Rattus norvegicus Natriuretic peptides B (Nppb) [P13205]

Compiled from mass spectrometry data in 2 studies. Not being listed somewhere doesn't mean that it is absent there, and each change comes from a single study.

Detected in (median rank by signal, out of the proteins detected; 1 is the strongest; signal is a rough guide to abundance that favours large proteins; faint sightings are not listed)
• right atrium | no. 1800 of 5700 (1 study)
• left atrium | no. 2200 of 5600 (1 study)
• cardiomyocytes | no. 3100 of 5500 (1 study)

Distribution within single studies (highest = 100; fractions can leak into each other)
• right atrium 100, left atrium 97, right ventricle 3

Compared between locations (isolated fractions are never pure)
• heart tissue of rats; right atrium vs right ventricle: 29× higher (n=3)